# Drosophila melanogaster Small ribosomal subunit protein uS4 (RpS9)

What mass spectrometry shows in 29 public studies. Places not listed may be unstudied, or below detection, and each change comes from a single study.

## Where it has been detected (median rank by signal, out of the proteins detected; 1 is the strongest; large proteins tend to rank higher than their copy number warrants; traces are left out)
prepupa — rank 40 of 6900 (1 study)
testis — rank 69 of 5700 (1 study)
S2 cells — rank 36 of 1400 (1 study)
larva — rank 78 of 5100 (2 studies, 52 to 100)
male accessory gland — rank 61 of 1500 (1 study)
S2 cells (Drosophila melanogaster with Cricket paralysis virus) — rank 67 of 750 (2 studies, 42 to 92)
whole body — rank 200 of 2500 (4 studies, 50 to 290)
S2R+ cells — rank 270 of 4200 (1 study)
flight muscle — rank 240 of 2200 (1 study)
embryo — rank 230 of 1600 (1 study)
midgut — rank 220 of 1400 (3 studies, 90 to 270)
trachea — rank 180 of 700 (1 study)
head — rank 490 of 4600 (4 studies, 67 to 670)
female reproductive tract — rank 360 of 1700 (1 study)
preblastoderm embryo extract — rank 600 of 2500 (1 study)

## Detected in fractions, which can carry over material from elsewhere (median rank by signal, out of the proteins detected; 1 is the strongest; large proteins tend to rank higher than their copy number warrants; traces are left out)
embryo, nuclear matrix — rank 4 of 1300 (1 study)
L2-4 cells, soluble nuclear extract — rank 9 of 3800 (1 study)
L2-4 cells, membranes — rank 15 of 3900 (1 study)
L2-4 cells, final pellet — rank 26 of 3300 (1 study)
L2-4 cells, cytoplasm — rank 27 of 3300 (1 study)
embryo, nucleus — rank 29 of 3600 (1 study)
S2 cells, lipid droplets — rank 38 of 4100 (1 study)
L2-4 cells, chromatin — rank 46 of 3400 (1 study)
Kc167 cells, nucleus — rank 170 of 3600 (1 study)
brain, mitochondria — rank 410 of 2000 (1 study)

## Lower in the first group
P. entomophila infection (16 h) vs uninfected [dissected guts of adult female Drosophila melanogaster]: 2.2x (n=5)
salm knockdown vs wild type [indirect flight muscles of adult Drosophila melanogaster]: 2x (n=2)

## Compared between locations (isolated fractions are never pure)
jump muscle vs flight muscle [Drosophila melanogaster]: 2.2x lower (n=2)

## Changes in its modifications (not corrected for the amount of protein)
K140 SUMOylation (diGly remnant on lysine) (P55935): 6xHis-SUMO-TR pull-down vs wild-type control pull-down [ovaries of adult Drosophila melanogaster, Ni-affinity purified and K-GG enriched]: quantified only in His-SUMO (n=3)
K70 SUMOylation (diGly remnant on lysine) (P55935): 6xHis-SUMO-TR pull-down vs wild-type control pull-down [ovaries of adult Drosophila melanogaster, Ni-affinity purified and K-GG enriched]: quantified only in His-SUMO (n=3)
K94 SUMOylation (diGly remnant on lysine) (P55935): 6xHis-SUMO-TR pull-down vs wild-type control pull-down [ovaries of adult Drosophila melanogaster, Ni-affinity purified and K-GG enriched]: quantified only in His-SUMO (n=3)